Title: Caenorhabditis elegans gla-3 C3H1-type domain-containing protein

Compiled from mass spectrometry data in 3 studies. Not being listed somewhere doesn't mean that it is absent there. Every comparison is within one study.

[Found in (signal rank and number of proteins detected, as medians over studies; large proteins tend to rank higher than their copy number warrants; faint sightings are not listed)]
whole animal	rank 2900 of 4300 (1 study)

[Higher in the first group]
1-day-old adult Caenorhabditis elegans wild-type worms; cisplatin (300 ug/ml, 6 h) vs untreated: 1.5× (n=4)

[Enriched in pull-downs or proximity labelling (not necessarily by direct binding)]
oligo(dT) pull-downs from young adult wild-type Caenorhabditis elegans worms; UV-crosslinked vs non-crosslinked oligo(dT) capture, wild type: quantified only in WT crosslinked (n=2)
oligo(dT) pull-downs from young adult vhl-1(ok161) mutant Caenorhabditis elegans worms; UV-crosslinked vs non-crosslinked oligo(dT) capture, vhl-1(ok161) mutant: quantified only in vhl-1 crosslinked (n=2)